Felis catus Enoyl-CoA delta isomerase 2 (ECI2)

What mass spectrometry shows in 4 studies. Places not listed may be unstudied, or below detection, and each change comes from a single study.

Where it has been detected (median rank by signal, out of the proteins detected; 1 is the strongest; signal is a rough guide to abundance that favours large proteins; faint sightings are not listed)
* oocytes | rank 140 of 3200 (1 study)
* renal cortex | rank 340 of 2600 (1 study)
* renal medulla | rank 390 of 2400 (1 study)
* heart | rank 240 of 530 (1 study)
* skeletal muscle | rank 630 of 2100 (1 study)